# Effect of a 24-hour fast on cerebral cortex metabolites in mice lacking neuronal Depdc5

Mice with a neuron-specific deletion of Depdc5 either kept their food or had it removed for 24 hours, and their cerebral cortex was then profiled by liquid chromatography-mass spectrometry. DEPDC5 belongs to the GATOR1 complex, which inhibits mTORC1 when amino acids are scarce. Without it, neurons cannot turn down mTORC1 signalling in response to falling amino acid levels.

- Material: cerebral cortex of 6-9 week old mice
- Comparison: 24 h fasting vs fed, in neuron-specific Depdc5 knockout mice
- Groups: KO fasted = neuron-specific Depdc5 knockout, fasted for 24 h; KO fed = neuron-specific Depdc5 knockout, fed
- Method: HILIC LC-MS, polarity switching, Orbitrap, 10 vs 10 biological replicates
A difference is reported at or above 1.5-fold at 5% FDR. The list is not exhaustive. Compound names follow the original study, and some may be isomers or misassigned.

Of 192 compounds compared, 8 were higher and 12 lower in “KO fasted” than in “KO fed”.

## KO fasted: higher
2-Hydroxybutyric acid: 16×; 2-Aminobutyric acid: 6.2×; 3-Hydroxybutyric acid: 4.7×; 3-Aminoisobutanoic acid: 3.1×; Kynurenine: 2.7×; Thymidine: 2×; Deoxyuridine: 1.9×; Methylmalonic acid: 1.6×.

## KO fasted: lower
Galactosamine or Glucosamine: 4.6×; Galactosamine 1-phosphate or Glucosamine 1-phosphate: 3.3×; Tyrosine: 2.4×; Methionine: 2.3×; Galactosamine 6-phosphate or Glucosamine 6-phosphate: 2.3×; Fructose or Mannose: 2.3×; Glyceraldehyde 3-phosphate or Dihydroxyacetone phosphate: 2.1×; Hydroxyphenyllactic acid: 2×; 6-Phosphogluconic acid: 1.9×; NG-Monomethyl-L-arginine: 1.7×; Phosphoenolpyruvic acid: 1.6×; Fructose 6-phosphate or Glucose 1-phosphate: 1.6×.

Fasting raises the ketone body 3-hydroxybutyrate and the threonine and methionine breakdown products 2-hydroxybutyrate and 2-aminobutyrate. Methionine and tyrosine fall. Hexosamines and several glycolytic and pentose-phosphate intermediates, including triose phosphates, phosphoenolpyruvate and 6-phosphogluconate, are lower after the fast.